Electron transfer flavoprotein subunit alpha (LOC100793964), Glycine max

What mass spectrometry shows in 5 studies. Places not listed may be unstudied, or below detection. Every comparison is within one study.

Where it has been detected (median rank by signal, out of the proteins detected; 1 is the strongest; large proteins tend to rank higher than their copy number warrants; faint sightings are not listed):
- root  #1600 of 5500 (1 study)
- radicle  #1600 of 3100 (1 study)
- alternative protein food  #2500 of 4300 (1 study)
- seed  #2400 of 3500 (1 study)
- leaf  #3900 of 7200 (1 study)